## Triple-negative breast tumors versus matched adjacent non-tumor breast tissue in humans (rows 1–342 of 3086)

Primary triple-negative breast tumors, which lack estrogen receptor, progesterone receptor and HER2, were compared with adjacent non-tumor breast tissue resected from the same patients. Each tumor is paired with tissue from the same person. Whole tissue was analysed by label-free data-independent acquisition mass spectrometry.

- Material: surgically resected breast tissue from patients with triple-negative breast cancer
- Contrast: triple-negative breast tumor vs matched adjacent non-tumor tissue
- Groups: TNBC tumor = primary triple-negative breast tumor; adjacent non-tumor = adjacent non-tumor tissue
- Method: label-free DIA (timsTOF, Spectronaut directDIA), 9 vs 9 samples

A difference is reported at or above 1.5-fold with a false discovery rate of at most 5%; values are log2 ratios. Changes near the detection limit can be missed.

Of 7952 proteins tested, 1332 were higher and 1754 lower in “TNBC tumor” than in “adjacent non-tumor”.

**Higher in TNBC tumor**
Gene,Description,Log2 ratio,Replicates agreeing
COL11A1,Collagen alpha-1(XI) chain,+5.1,4/4
GCNT1,"Beta-1,3-galactosyl-O-glycosyl-glycoprotein beta-1,6-N-acetylglucosaminyltransferase",+4.2,2/2
LRRC15,Leucine-rich repeat-containing protein 15,+4.0,5/5
CEACAM6,Cell adhesion molecule CEACAM6,+4.0,2/2
THBS2,Thrombospondin-2,+3.4,9/9
TNC,Tenascin,+3.3,9/9
PYCR1,"Pyrroline-5-carboxylate reductase 1, mitochondrial",+3.1,6/6
SLC35F6,Solute carrier family 35 member F6,+2.9,2/2
CLCA2,Calcium-activated chloride channel regulator 2,+2.9,3/3
COL12A1,Collagen alpha-1(XII) chain,+2.8,9/9
CLEC3A,C-type lectin domain family 3 member A,+2.7,3/3
SLC16A3,Monocarboxylate transporter 4,+2.6,8/8
B7Z4V4,"cDNA FLJ50589, highly similar to Periostin",+2.6,7/9
RPS29,Small ribosomal subunit protein uS14,+2.4,8/8
HTRA3,Serine protease HTRA3,+2.4,5/5
FAU,Ubiquitin-like FUBI-ribosomal protein eS30 fusion protein,+2.4,9/9
AGR2,Anterior gradient protein 2 homolog,+2.4,7/9
C0IMJ3,Periostin,+2.4,9/9
AKR7A3,Aldo-keto reductase family 7 member A3,+2.3,6/8
A8K9X7,"cDNA FLJ76474, highly similar to Homo sapiens ectonucleotide pyrophosphatase/phosphodiesterase 5 (putative function) (ENPP5), mRNA",+2.3,4/4
CDS1,Phosphatidate cytidylyltransferase 1,+2.3,5/5
MUC1,Mucin-1,+2.3,8/9
MMTAG2,Multiple myeloma tumor-associated protein 2,+2.3,2/2
ABRACL,Costars family protein ABRACL,+2.3,8/8
IFI30,Gamma-interferon-inducible lysosomal thiol reductase,+2.2,8/8
MX1,Interferon-induced GTP-binding protein Mx1,+2.2,7/9
SDC1,Syndecan-1,+2.2,8/9
POSTN,Periostin,+2.2,8/9
MSMO1,Methylsterol monooxygenase 1,+2.1,7/7
OMD,Osteomodulin,+2.1,8/8
P3H3,Prolyl 3-hydroxylase 3,+2.1,7/7
OCIAD2,OCIA domain-containing protein 2,+2.1,8/8
GNPNAT1,Glucosamine 6-phosphate N-acetyltransferase,+2.1,8/8
GXYLT2,Glucoside xylosyltransferase 2,+2.1,6/6
IL18,Interleukin-18,+2.1,7/7
SELENOI,Ethanolaminephosphotransferase 1,+2.1,9/9
SKAP1,Src kinase-associated phosphoprotein 1,+2.1,3/3
GAL3ST4,Galactose-3-O-sulfotransferase 4,+2.0,2/2
CTHRC1,Collagen triple helix repeat-containing protein 1,+2.0,9/9
MCL1,Induced myeloid leukemia cell differentiation protein Mcl-1,+2.0,5/5
ERBB2,Receptor tyrosine-protein kinase erbB-2,+2.0,6/7
ITGA11,Integrin alpha-11,+2.0,5/5
MARCKSL1,MARCKS-related protein,+2.0,9/9
X5CMH5,Antigen peptide transporter 2,+2.0,4/4
KPNA2,Importin subunit alpha-1,+2.0,8/9
PGS1,"CDP-diacylglycerol--glycerol-3-phosphate 3-phosphatidyltransferase, mitochondrial",+1.9,4/4
MXRA5,Matrix-remodeling-associated protein 5,+1.9,7/7
SLC39A11,Zinc transporter ZIP11,+1.9,9/9
PPIC,Peptidyl-prolyl cis-trans isomerase C,+1.9,8/9
TMEM165,Putative divalent cation/proton antiporter TMEM165,+1.9,9/9
Q59FY9,procollagen-proline 3-dioxygenase,+1.9,8/8
RPS17,Small ribosomal subunit protein eS17,+1.9,9/9
HMGB1,High mobility group protein B1,+1.9,9/9
IDH2,"Isocitrate dehydrogenase [NADP], mitochondrial",+1.9,9/9
PICK1,PRKCA-binding protein,+1.9,9/9
GTF2E1,General transcription factor IIE subunit 1,+1.9,9/9
CYP4X1,Cytochrome P450 4X1,+1.9,3/3
ST3GAL1,"CMP-N-acetylneuraminate-beta-galactosamide-alpha-2,3-sialyltransferase 1",+1.8,2/2
PLOD2,"Procollagen-lysine,2-oxoglutarate 5-dioxygenase 2",+1.8,8/8
ISG15,Ubiquitin-like protein ISG15,+1.8,9/9
PDXDC1,Pyridoxal-dependent decarboxylase domain-containing protein 1,+1.8,9/9
GXYLT1,Glucoside xylosyltransferase 1,+1.8,6/6
HEL-S-95n,Sorbitol dehydrogenase,+1.8,9/9
H1-5,Histone H1.5,+1.8,8/9
DOP1B,Protein DOP1B,+1.8,6/6
HSPH1,Heat shock protein 105 kDa,+1.8,9/9
COMP,Cartilage oligomeric matrix protein,+1.8,8/9
SCAF8,SR-related and CTD-associated factor 8,+1.8,6/6
NKRF,NF-kappa-B-repressing factor,+1.8,3/3
ANKRD22,Ankyrin repeat domain-containing protein 22,+1.8,7/7
DHCR24,Delta(24)-sterol reductase,+1.8,7/8
UGDH,UDP-glucose 6-dehydrogenase,+1.7,9/9
NIFK,MKI67 FHA domain-interacting nucleolar phosphoprotein,+1.7,5/5
LSP1,Lymphocyte-specific protein 1,+1.7,9/9
VCAN,Versican core protein,+1.7,8/9
LRRC59,Leucine-rich repeat-containing protein 59,+1.7,9/9
TBC1D2,TBC1 domain family member 2A,+1.7,7/7
SRP19,Signal recognition particle 19 kDa protein,+1.7,7/7
NAT1,Arylamine N-acetyltransferase 1,+1.7,7/8
NMES1,Normal mucosa of esophagus-specific gene 1 protein,+1.7,6/6
ADGRG1,Adhesion G-protein coupled receptor G1,+1.7,7/8
MEA1,Male-enhanced antigen 1,+1.7,5/6
GALE,UDP-glucose 4-epimerase,+1.7,9/9
MB,Myoglobin,+1.7,8/8
THBS1,Thrombospondin-1,+1.7,8/9
TIGAR,"Fructose-2,6-bisphosphatase TIGAR",+1.7,9/9
MCAT,"Malonyl-CoA-acyl carrier protein transacylase, mitochondrial",+1.7,8/8
RRP1B,Ribosomal RNA processing protein 1 homolog B,+1.7,4/4
ARL6IP1,ADP-ribosylation factor-like protein 6-interacting protein 1,+1.7,6/7
AFMID,Kynurenine formamidase,+1.7,9/9
BAZ1A,Bromodomain adjacent to zinc finger domain protein 1A,+1.6,7/7
SCYL3,Protein-associating with the carboxyl-terminal domain of ezrin,+1.6,8/8
PLOD1,"Procollagen-lysine,2-oxoglutarate 5-dioxygenase 1",+1.6,9/9
IREB2,Iron-responsive element-binding protein 2,+1.6,9/9
TMA7,Translation machinery-associated protein 7,+1.6,7/7
CHTOP,Chromatin target of PRMT1 protein,+1.6,4/5
B7Z481,"cDNA FLJ54018, highly similar to PDZ and LIM domain protein 5",+1.6,9/9
PYM1,Partner of Y14 and mago,+1.6,4/5
IRF6,Interferon regulatory factor 6,+1.6,8/9
BZW2,eIF5-mimic protein 1,+1.6,9/9
EPCAM,Epithelial cell adhesion molecule,+1.6,7/7
FKBP3,Peptidyl-prolyl cis-trans isomerase FKBP3,+1.6,9/9
PSME4,Proteasome activator complex subunit 4,+1.6,7/7
RHBDD2,Rhomboid domain-containing protein 2,+1.6,9/9
OAS1,2'-5'-oligoadenylate synthase 1,+1.6,8/9
TAPBP,Tapasin,+1.6,9/9
AP1S1,AP-1 complex subunit sigma-1A,+1.6,9/9
HAT1,Histone acetyltransferase type B catalytic subunit,+1.6,6/6
ALDH18A1,Delta-1-pyrroline-5-carboxylate synthase,+1.6,9/9
GALNT2,Polypeptide N-acetylgalactosaminyltransferase 2,+1.6,9/9
RPL39/RPL39P5,Large ribosomal subunit protein eL39,+1.6,9/9
P3H4,Endoplasmic reticulum protein SC65,+1.6,6/6
PPP1R13L,RelA-associated inhibitor,+1.6,9/9
MAP4K1,Mitogen-activated protein kinase kinase kinase kinase 1,+1.6,3/3
HMGA1,High mobility group protein HMG-I/HMG-Y,+1.6,8/9
IL4I1,L-amino-acid oxidase,+1.6,7/7
SLC1A4,Neutral amino acid transporter A,+1.6,7/8
JPT1,Jupiter microtubule associated homolog 1,+1.5,2/2
SMIM11,Small integral membrane protein 11,+1.5,5/5
STAT1,Signal transducer and activator of transcription 1-alpha/beta,+1.5,9/9
CERS2,Ceramide synthase 2,+1.5,9/9
MAGED2,Melanoma-associated antigen D2,+1.5,9/9
ESRP2,Epithelial splicing regulatory protein 2,+1.5,4/4
P4HA1,Prolyl 4-hydroxylase subunit alpha-1,+1.5,8/9
SLC35E1,Solute carrier family 35 member E1,+1.5,7/7
SRA1,Steroid receptor RNA activator 1,+1.5,7/7
ADAR,Double-stranded RNA-specific adenosine deaminase,+1.5,8/8
SLC15A3,Solute carrier family 15 member 3,+1.5,5/6
KDM4B,Lysine-specific demethylase 4B,+1.5,4/4
YBX1,Y-box-binding protein 1,+1.5,9/9
YRDC,Threonylcarbamoyl-AMP synthase,+1.5,9/9
MFAP2,Microfibrillar-associated protein 2,+1.5,8/9
RPL37A,Large ribosomal subunit protein eL43,+1.5,9/9
SQOR,"Sulfide:quinone oxidoreductase, mitochondrial",+1.5,9/9
PYCR2,Pyrroline-5-carboxylate reductase 2,+1.5,8/8
F6WE04,Testicular tissue protein Li 213,+1.5,5/5
C19orf25,UPF0449 protein C19orf25,+1.5,8/8
OAS3,2'-5'-oligoadenylate synthase 3,+1.5,9/9
B4DY32,Asparagine synthetase [glutamine-hydrolyzing],+1.5,7/7
BUD31,Protein BUD31 homolog,+1.5,6/6
P4HA2,procollagen-proline 4-dioxygenase,+1.5,8/8
GFUS,GDP-L-fucose synthase,+1.5,9/9
NNMT,Nicotinamide N-methyltransferase,+1.5,9/9
ARFRP1,ADP-ribosylation factor-related protein 1,+1.5,8/8
CERS4,Ceramide synthase 4,+1.5,8/8
MCM2,DNA replication licensing factor MCM2,+1.5,9/9
A0ABB0MV19,Small ribosomal subunit protein bS6m,+1.5,9/9
MAN1B1,"Endoplasmic reticulum mannosyl-oligosaccharide 1,2-alpha-mannosidase",+1.5,8/8
GOLPH3,Golgi phosphoprotein 3,+1.5,9/9
TYMP,Thymidine phosphorylase,+1.5,9/9
RAC3,Rac family small GTPase 3,+1.5,7/8
RPL22,Large ribosomal subunit protein eL22,+1.5,9/9
ISG20,Interferon-stimulated gene 20 kDa protein,+1.5,9/9
FN1,Fibronectin,+1.5,8/9
GEMIN7,Gem-associated protein 7,+1.5,8/9
CRTAP,Cartilage-associated protein,+1.5,9/9
IDI1,Isopentenyl-diphosphate Delta-isomerase 1,+1.5,8/9
HID1,Protein HID1,+1.5,8/8
RPL17,Large ribosomal subunit protein uL22,+1.5,9/9
LYRM2,LYR motif-containing protein 2,+1.4,3/3
DCTPP1,dCTP pyrophosphatase 1,+1.4,9/9
AP1G2,AP-1 complex subunit gamma-like 2,+1.4,8/9
GZMK,Granzyme K,+1.4,2/2
AP1M2,AP-1 complex subunit mu-2,+1.4,9/9
GGPS1,Geranylgeranyl pyrophosphate synthase,+1.4,9/9
STRBP,Spermatid perinuclear RNA-binding protein,+1.4,6/6
KRT19,"Keratin, type I cytoskeletal 19",+1.4,9/9

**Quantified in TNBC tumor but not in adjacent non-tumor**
Id,Protein,Replicates detected
A0A384ME09,T-cell surface glycoprotein CD5,8/9
DHFR,Dihydrofolate reductase,9/9
WNT5A,Protein Wnt-5a,9/9
ABT1,Activator of basal transcription 1,9/9
YDJC,Carbohydrate deacetylase,8/9
TNFAIP6,Tumor necrosis factor-inducible gene 6 protein,9/9

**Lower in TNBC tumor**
Id,Description,Log2 ratio,Replicates agreeing
PLIN1,Perilipin-1,-4.9,9/9
RDH5,Retinol dehydrogenase 5,-4.9,3/3
GPD1,"Glycerol-3-phosphate dehydrogenase [NAD(+)], cytoplasmic",-4.5,9/9
CD36,Platelet glycoprotein 4,-4.5,9/9
S100B,Protein S100-B,-4.5,9/9
KIAA1881,Perilipin-4,-4.5,6/6
PLIN4,Perilipin-4,-4.5,9/9
SCAF1,"Splicing factor, arginine/serine-rich 19",-4.5,9/9
HSPB6,Heat shock protein beta-6,-4.3,9/9
PIGR,Polymeric immunoglobulin receptor,-4.3,9/9
AOC3,Amine oxidase [copper-containing] 3,-4.2,9/9
SOD3,Extracellular superoxide dismutase [Cu-Zn],-4.1,9/9
ITGA7,Integrin alpha-7,-4.0,9/9
CKMT2,"Creatine kinase S-type, mitochondrial",-4.0,8/8
SLC4A1,Band 3 anion transport protein,-3.9,9/9
SPTA1,"Spectrin alpha chain, erythrocytic 1",-3.9,9/9
HEPACAM,Hepatic and glial cell adhesion molecule,-3.8,2/2
A0A7S5EU65,IGH c1666_heavy_IGHV3-15_IGHD7-27_IGHJ6,-3.8,9/9
AHSP,Alpha-hemoglobin-stabilizing protein,-3.8,7/7
CNTFR,Ciliary neurotrophic factor receptor subunit alpha,-3.8,2/2
FABP4,"Fatty acid-binding protein, adipocyte",-3.7,9/9
COL6A6,Collagen alpha-6(VI) chain,-3.7,8/8
HBM,Hemoglobin subunit mu,-3.7,8/8
LIPE,Hormone-sensitive lipase,-3.7,9/9
TGFBR3,Transforming growth factor beta receptor type 3,-3.6,7/7
GYG2,Glycogenin-2,-3.6,9/9
ADH1B,All-trans-retinol dehydrogenase [NAD(+)] ADH1B,-3.6,9/9
CRYAB,Alpha-crystallin B chain,-3.5,9/9
A0A5C2GNF8,IG c393_heavy_IGHV3-21_IGHD6-13_IGHJ4,-3.5,2/2
A0A5C2GC00,IGH + IGL c93_light_IGKV1-5_IGKJ1,-3.5,9/9
JCHAIN,Immunoglobulin J chain,-3.5,9/9
SLC25A30,Kidney mitochondrial carrier protein 1,-3.5,2/2
IGSF1,Immunoglobulin superfamily member 1,-3.5,3/3
CES1,Liver carboxylesterase 1,-3.5,9/9
CAVIN2,Caveolae-associated protein 2,-3.4,9/9
EPB42,Protein 4.2,-3.4,9/9
HBQ1,Hemoglobin subunit theta-1,-3.4,5/5
SYNM,Synemin,-3.4,8/8
A0A5C2G565,IGL c2707_light_IGKV3-11_IGKJ5,-3.4,9/9
AQP1,Aquaporin-1,-3.4,9/9
SERPINC1,Antithrombin-III,-3.3,9/9
A0A5C2GEV1,IG c33_heavy_IGHV3-53_IGHD1-7_IGHJ4,-3.3,9/9
ANK1,Ankyrin-1,-3.3,9/9
STX1B,Syntaxin-1B,-3.3,4/4
TINAGL1,Tubulointerstitial nephritis antigen-like,-3.3,9/9
A0A5C2GCT8,IGH + IGL c254_light_IGKV1-12_IGKJ1,-3.3,9/9
SORBS1,Sorbin and SH3 domain containing 1,-3.3,4/5
A0A5C2GDR9,IGH + IGL c250_light_IGKV3-15_IGKJ3,-3.3,9/9
TNXB,Tenascin XB,-3.3,9/9
A0A5C2GR38,IG c1184_heavy_IGHV3-66_IGHD3-22_IGHJ3,-3.2,9/9
GPAM,"Glycerol-3-phosphate acyltransferase 1, mitochondrial",-3.2,9/9
LAMB2,Laminin subunit beta-2,-3.2,9/9
A0A7S5BYI8,IGH c533_heavy_IGHV3-20_IGHD3-22_IGHJ6,-3.2,6/6
A0A5C2GN05,IG c987_light_IGKV4-1_IGKJ5,-3.2,8/8
OLFML2B,Olfactomedin-like protein 2B,-3.2,3/3
TUSC5,TUSC5 protein,-3.2,4/4
CAV1,Caveolin-1,-3.2,9/9
A0A5C2G6X8,IGH c397_heavy__IGHV5-51_IGHD3-10_IGHJ5,-3.2,9/9
ABCA8,ABC-type organic anion transporter ABCA8,-3.1,7/7
CD209,CD209 antigen,-3.1,8/8
A0A7S5EWG7,IGH c2072_heavy_IGHV3-48_IGHD6-19_IGHJ4,-3.1,9/9
CA1,Carbonic anhydrase 1,-3.1,9/9
A0A5C2GY12,IG c538_light_IGLV6-57_IGLJ3,-3.1,7/7
A0A5C2G145,IGL c2694_light_IGKV3-20_IGKJ5,-3.1,9/9
A0A7S5C1Q6,IGH c1474_heavy_IGHV3-48_IGHD6-13_IGHJ4,-3.1,9/9
A0A5C2H0E8,IG c1550_light_IGKV3-15_IGKJ1,-3.1,9/9
DKFZp686O16217,Uncharacterized protein DKFZp686O16217,-3.1,8/8
A0A1W6IYI9,N90-VRC38.04 heavy chain variable region,-3.1,6/7
A0A7S5C0K1,IGH c1988_heavy_IGHV3-7_IGHD2-15_IGHJ4,-3.1,9/9
ITIH5,"Inter-alpha (Globulin) inhibitor H5, isoform CRA_e",-3.1,9/9
GP1BB,Platelet glycoprotein Ib beta chain,-3.1,2/2
A0A5C2GRW8,IG c111_light_IGKV3-11_IGKJ2,-3.1,9/9
GP1BA,Platelet glycoprotein Ib alpha chain,-3.0,6/6
A0A7S5EX71,IGH c1934_heavy_IGHV1-46_IGHD3-22_IGHJ4,-3.0,9/9
A0A5C2G7I4,IGH c572_heavy__IGHV3-21_IGHD5-18_IGHJ5,-3.0,6/6
ACACB,Acetyl-CoA carboxylase 2,-3.0,6/6
HSPB7,Heat shock protein beta-7,-3.0,4/5
GNAI1,Guanine nucleotide-binding protein G(i) subunit alpha-1,-3.0,9/9
A0A5C2G8Y7,IGL c260_light_IGKV1-12_IGKJ5,-3.0,9/9
B2RBS8,Albumin,-3.0,9/9
MCAM,Cell surface glycoprotein MUC18,-3.0,9/9
A0A5C2G0K7,IGL c2652_light_IGKV2D-29_IGKJ1,-3.0,9/9
A0A5C2GQG4,IG c780_heavy_IGHV3-11_IGHD4-23_IGHJ4,-3.0,9/9
Q6ZW64,"cDNA FLJ41552 fis, clone COLON2004478, highly similar to Protein Tro alpha1 H,myeloma",-3.0,9/9
A0A7T0PYL3,Immunglobulin heavy chain variable region,-3.0,9/9
A0A5C2FY46,IGL c1564_light_IGKV4-1_IGKJ4,-3.0,5/5
A0A7S5BYJ0,IGH c606_heavy_IGHV3-53_IGHD6-19_IGHJ4,-3.0,9/9
A0A5C2G1G5,IGL c2972_light_IGLV3-1_IGLJ3,-3.0,9/9
A2M,Alpha-2-macroglobulin,-3.0,9/9
A0A7S5BYB3,IGH c457_heavy_IGHV3-23_IGHD6-13_IGHJ4,-3.0,9/9
TMOD1,Tropomodulin-1,-3.0,9/9
A0A5C2GGS7,IG c1273_light_IGKV1D-39_IGKJ1,-3.0,9/9
DMTN,Dematin,-3.0,9/9
DCX,Neuronal migration protein doublecortin,-3.0,4/4
A0A5C2GRK2,IG c7_light_IGKV3-20_IGKJ5,-3.0,9/9
PTX3,Pentraxin-related protein PTX3,-2.9,8/8
ASPA,Aspartoacylase,-2.9,6/6
A0A5C2G283,IGL c3381_light_IGKV3-20_IGKJ1,-2.9,9/9
A0A8I5KW61,C-X-C motif chemokine,-2.9,9/9
SLC16A7,Monocarboxylate transporter 2,-2.9,9/9
A0A5C2GT12,IG c1844_heavy_IGHV3-23_IGHD3-22_IGHJ2,-2.9,9/9
YOD1,Ubiquitin thioesterase OTU1,-2.9,9/9
ABHD15,Protein ABHD15,-2.9,3/3
RBP7,Retinoid-binding protein 7,-2.9,9/9
LYVE1,Lymphatic vessel endothelial hyaluronic acid receptor 1,-2.9,9/9
A0A5C2GCA5,IGL c213_light_IGKV3D-20_IGKJ4,-2.9,9/9
MEST,Mesoderm-specific transcript homolog protein,-2.9,9/9
A0A5C2GMZ8,IG c233_heavy_IGHV3-74_IGHD1-7_IGHJ2,-2.9,9/9
MAOA,Amine oxidase [flavin-containing] A,-2.9,9/9
A0A5C2G146,IGL c2852_light_IGKV3-20_IGKJ2,-2.9,9/9
A0A5C2G7J5,IGL c418_light_IGLV1-51_IGLJ3,-2.9,4/4
A0A5C2GQV6,IG c920_heavy_IGHV3-74_IGHD7-27_IGHJ2,-2.9,9/9
A0A7S5BYI0,IGH c433_heavy_IGHV3-23_IGHD6-19_IGHJ3,-2.9,9/9
A0A5C2G389,IGL c3731_light_IGKV1D-39_IGKJ1,-2.9,7/7
CA3,Carbonic anhydrase 3,-2.9,9/9
A0A5C2GCN9,IGH + IGL c448_light_IGKV3-20_IGKJ5,-2.9,6/6
A0A5C2G8M4,IGH + IGL c13_heavy_IGHV1-8_IGHD3-16_IGHJ4,-2.9,9/9
IGH@,IGH@ protein,-2.9,9/9
A0A5C2G0X4,IGL c2809_light_IGLV1-44_IGLJ3,-2.9,9/9
SERPINA1,Serpin family A member 1,-2.9,7/8
B3KVF5,"cDNA FLJ16494 fis, clone CTONG3004576, highly similar to Keratin, type I cytoskeletal 15",-2.9,9/9
ADIPOQ,Adiponectin,-2.9,9/9
CA4,Carbonic anhydrase 4,-2.8,2/2
APOF,Apolipoprotein F,-2.8,9/9
COL15A1,Collagen alpha-1(XV) chain,-2.8,9/9
A0A5C2G280,IGL c2055_light_IGKV3-20_IGKJ3,-2.8,8/8
Q86TT1,Full-length cDNA clone CS0DD006YL02 of Neuroblastoma of Homo sapiens (human),-2.8,9/9
A0A5C2FZ15,IGL c2139_light_IGKV1D-39_IGKJ4,-2.8,9/9
COL17A1,Collagen alpha-1(XVII) chain,-2.8,5/5
CAVIN1,Caveolae-associated protein 1,-2.8,9/9
HPR,Haptoglobin-related protein,-2.8,9/9
A0A7T0PWX7,Immunglobulin heavy chain variable region,-2.8,9/9
A0A5C2GLE2,IG c97_light_IGKV4-1_IGKJ2,-2.8,2/2
LAMA3,Laminin subunit alpha-3,-2.8,9/9
P0DOX2,Immunoglobulin alpha-2 heavy chain,-2.8,9/9
A0A7S5C5G4,IGH c3454_heavy_IGHV3-48_IGHD6-13_IGHJ4,-2.8,9/9
A0A5C2GT38,IG c989_heavy_IGHV3-13_IGHD6-6_IGHJ2,-2.8,9/9
A0A5C2GH60,IG c544_heavy_IGHV3-7_IGHD3-3_IGHJ3,-2.8,9/9
A0A5C2GK27,IGH + IGL c367_light_IGKV6-21_IGKJ2,-2.8,5/5
A0A5C2FWR3,IGL c560_light_IGKV3-20_IGKJ1,-2.8,9/9
PDE2A,"cGMP-dependent 3',5'-cyclic phosphodiesterase",-2.8,7/7
A0A5C2GCU8,IGH + IGL c568_heavy_IGHV3-23_IGHD2-21_IGHJ3,-2.8,9/9
A0A5C2GAW1,IGL c562_light_IGKV1D-39_IGKJ1,-2.8,9/9
A0A5C2FVG6,IGL c899_light_IGKV3-15_IGKJ1,-2.8,9/9
A0A5C2GMJ2,IG c665_heavy_IGHV3-7_IGHD3-3_IGHJ4,-2.8,9/9
A0A5C2G7I9,IGL c408_light_IGKV1-5_IGKJ1,-2.8,9/9
A0A5C2GPX1,IG c754_heavy_IGHV3-23_IGHD1-26_IGHJ4,-2.8,9/9
ADD2,Beta-adducin,-2.8,5/5
MMRN1,Multimerin-1,-2.8,8/8
A0A5C2GSQ4,IG c695_light_IGKV1-12_IGKJ4,-2.8,9/9
A0A5C2G6I4,IGL c2033_light_IGKV3-11_IGKJ4,-2.7,9/9
A0A5C2GKT1,IG c132_heavy_IGHV3-9_IGHD1-7_IGHJ3,-2.7,9/9
NID1,Nidogen-1,-2.7,9/9
A0A5C2GA59,IGH + IGL c1_heavy_IGHV3-48_IGHD3-10_IGHJ4,-2.7,9/9
MPZ,Myelin protein P0,-2.7,5/6
A0A5C2FU34,IGL c74_light_IGKV3-20_IGKJ4,-2.7,9/9
MUC6,Mucin-6,-2.7,3/3
ABCB1,ATP-dependent translocase ABCB1,-2.7,6/6
A0A5C2FY35,IGL c1802_light_IGKV1D-39_IGKJ1,-2.7,9/9
PROS1,Vitamin K-dependent protein S,-2.7,9/9
A0A5C2GH06,IGH + IGL c471_light_IGKV4-1_IGKJ3,-2.7,9/9
GP9,Platelet glycoprotein IX,-2.7,2/2
A0A5C2GGR9,IG c30_heavy_IGHV3-23_IGHD2-2_IGHJ3,-2.7,8/8
A0A5C2G816,IGH + IGL c16_heavy_IGHV3-48_IGHD3-3_IGHJ4,-2.7,9/9
A0A5C2GPI1,IG c382_heavy_IGHV4-39_IGHD3-16_IGHJ3,-2.7,5/5
A0A7S5EU81,IGH c1741_heavy_IGHV3-23_IGHD3-10_IGHJ3,-2.7,9/9
A0A7S5C026,IGH c1476_heavy_IGHV3-7_IGHD3-10_IGHJ4,-2.7,9/9
A0A7S5EW23,IGH c2940_heavy_IGHV1-24_IGHD2-2_IGHJ6,-2.7,9/9

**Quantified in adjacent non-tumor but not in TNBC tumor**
Symbol,Protein,Replicates detected
HSD17B13,17-beta-hydroxysteroid dehydrogenase 13,8/9

Proteins higher in tumors include matrix proteins typical of cancer-associated fibroblasts and desmoplastic stroma (COL11A1, LRRC15, periostin, THBS2, tenascin) and epithelial proteins such as CEACAM6, MUC1, AGR2 and CLCA2. Lower levels of adipocyte proteins (perilipin-1, perilipin-4, FABP4, hormone-sensitive lipase, GPD1, CD36) reflect the replacement of fatty breast stroma by tumor. Lower erythrocyte proteins (hemoglobin chains, band 3, erythroid spectrin) point to more blood in the adjacent samples, so many differences reflect tissue composition rather than changes within cells.